PC 22:4_22:6

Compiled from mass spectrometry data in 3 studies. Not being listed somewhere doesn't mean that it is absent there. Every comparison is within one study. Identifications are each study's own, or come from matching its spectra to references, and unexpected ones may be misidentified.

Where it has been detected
dorsolateral prefrontal cortex (Homo sapiens) | 1 study
retina (Mus musculus) | 1 study
liver (Mus musculus) | 1 study